Title: Escherichia coli mppA Periplasmic murein peptide-binding protein MppA

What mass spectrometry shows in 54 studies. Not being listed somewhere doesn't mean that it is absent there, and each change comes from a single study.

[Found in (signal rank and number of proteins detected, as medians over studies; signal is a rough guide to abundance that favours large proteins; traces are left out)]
- cultured cells (Escherichia coli with Escherichia virus T7): no. 470 of 2700 (1 study)
- biofilm: no. 590 of 2100 (2 studies, 490 to 700)
- cultured cells (Escherichia coli with Piromyces finnis): no. 590 of 1600 (1 study)
- cultured cells: no. 770 of 1900 (48 studies, middle half 580 to 950)
- adhered cells: no. 660 of 1000 (1 study)
- cultured cells (Escherichia coli with Escherichia phage hildybeyeler): no. 1400 of 2400 (1 study)

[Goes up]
- K4M* strain vs K4e parental strain, during mevalonate production, in engineered formatotrophic Escherichia coli K4 strains carrying the mevalonate pathway plasmid: 2.4× (n=4)
- evolved K4Me1 vs K4e parental strain, during mevalonate production, in engineered formatotrophic Escherichia coli K4 strains carrying the mevalonate pathway plasmid: 2.2× (n=4)
- evolved K4Me2 vs K4e parental strain, during mevalonate production, in engineered formatotrophic Escherichia coli K4 strains carrying the mevalonate pathway plasmid: 1.8× (n=4)
- K4M* strain vs K4e parental strain, in engineered formatotrophic Escherichia coli K4 strains: 4× (n=3); this study has 2 more such comparisons

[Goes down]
- pta mutant vs wild type, in Escherichia coli cells: 1.9× (n=3)
- periplasmic hGH production (OmpA signal peptide) vs empty vector, in Escherichia coli W3110 Δrha cells carrying a rhamnose-inducible expression vector, grown in LB: 1.8× (n=3)
- 90 min outgrowth vs stationary phase (0 min), in Escherichia coli K-12 cells growing in LB: 2.2× (n=2)
- hfq deletion vs wild type, in Escherichia coli K-12 MG1655 cells grown in Gutnick minimal medium and nitrogen-starved for 24 h: 1.7× (n=3)
- nitroxoline-resistant mutant M1 vs wild type, in Escherichia coli ATCC 25922 grown to early stationary phase in Mueller-Hinton broth: 1.7× (n=4)
- lon E240K suppressor vs rnpA49 parent, both at 40 C, in Escherichia coli K-12 MG1655 cultures: 1.4× (n=2)
- stationary phase (22 h) vs exponential phase (3 h), in Escherichia coli BLR(DE3) cells grown in Luria Bertani broth: 2.3× (n=5)